Title: Aqp5 (Aquaporin-5), Mus musculus

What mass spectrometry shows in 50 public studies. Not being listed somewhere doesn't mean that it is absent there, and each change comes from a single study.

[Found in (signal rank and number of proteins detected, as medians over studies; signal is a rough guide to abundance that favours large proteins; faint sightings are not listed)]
  tear fluid: #86 of 1300 (2 studies, 84 to 89)
  trachea: #120 of 1300 (1 study)
  cornea (Mus musculus with Homo sapiens): #150 of 830 (1 study)
  cornea: #270 of 1000 (2 studies, 130 to 410)
  alveolar macrophages: #580 of 4000 (1 study)
  lung tumor-derived cells: #460 of 1800 (1 study)
  lung: #910 of 5700 (19 studies, middle half 480 to 1100)
  liver-recruited macrophages: #1100 of 4600 (1 study)
  type II pneumocytes: #740 of 1600 (1 study)
  C2C12 myotubes: #1200 of 3600 (3 studies, 360 to 1800)
  saliva: #1300 of 2700 (1 study)
  lung tumor: #1900 of 5500 (1 study)
  submandibular gland: #1600 of 3900 (1 study)
  lens fiber cells: #1300 of 2300 (1 study)
  C2C12 cells: #2300 of 7200 (1 study)
  paw skin: #2500 of 6900 (2 studies, 2400 to 2600)
  alveolar type 2 cells: #2100 of 3700 (1 study)
  KP-1 cells: #2200 of 3600 (1 study)
  sublingual gland: #2300 of 3900 (1 study)
  lung neutrophils: #2500 of 4200 (1 study)
  KPK cells: #2500 of 3700 (1 study)
  stomach: #4400 of 7700 (1 study)
  retina: #5200 of 7700 (1 study)

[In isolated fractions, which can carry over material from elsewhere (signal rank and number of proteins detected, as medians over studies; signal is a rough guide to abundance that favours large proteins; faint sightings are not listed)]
  lung, nuclear extract: #520 of 7400 (1 study)
  lung, extracellular vesicles: #320 of 2600 (1 study)
  C2C12 cells, nucleus: #1200 of 5800 (1 study)

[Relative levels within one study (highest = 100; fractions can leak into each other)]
  lung 100
  paw skin 100

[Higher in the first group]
  C2C12 mouse myotubes; sorafenib vs DMSO: 1.8x (n=3)

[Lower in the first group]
  brown adipose tissue of adult mice; germline Ucp1 knockout vs wild type: 4.3x (n=8)
  C2C12 mouse myotubes; T-cadherin siRNA vs control siRNA: 1.7x (n=4)
  mouse embryonic fibroblasts and early iPSC colonies during reprogramming with Yamanaka factors; CYLD-deficient vs wild-type, day 4 of reprogramming: 3.1x (n=3)
  Slc33a1 knockout KPK mouse lung cancer cells; Slc33a1 knockout with empty vector vs Slc33a1 cDNA add-back: 1.7x (n=3)
  whole lenses of 6-week-old C57BL/6 mice; Crybb3 promoter deletion vs wild type, 6 weeks old: 2.2x (n=2)
  lung tissue of mice; bleomycin-induced fibrosis at day 28 vs healthy day 0: 2.2x (n=4)
  lung tissue of mice; bleomycin vs saline, in Vcan heterozygous mice: 1.8x (n=3)
  lung of adult C57BL/6J mice; bleomycin (21 days) vs PBS, in wild type: 1.5x (n=3)
  tears of adult female mice; corneal abrasion (18 h) vs basal, in Pax6+/+ mice: 3.1x (n=5)
  tears of adult female mice; corneal abrasion (18 h) vs basal, in Pax6+/- mutant mice: 2.6x (n=5)
  tears of adult male mice; corneal abrasion (18 h) vs basal, in Pax6+/+ mice: 2.7x (n=5)
  tears of adult male mice; corneal abrasion (18 h) vs basal, in Pax6+/- mutant mice: 4x (n=5)
  tears of adult female mice; Pax6+/- mutant vs Pax6+/+ control, basal tears: 3x (n=5)

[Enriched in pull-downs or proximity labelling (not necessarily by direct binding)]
  streptavidin pull-downs of APEX2-biotinylated proteins from the striatum of adult mice with Anxa1-Cre-targeted dopamine axons; Anxa1-Cre APEX2 pull-down vs Cre-negative control, Lrrk2 G2019S vehicle: quantified only in G2019S vehicle (n=3)

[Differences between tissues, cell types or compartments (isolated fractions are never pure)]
  Mus musculus; lung vs kidney: quantified only in lung (n=3)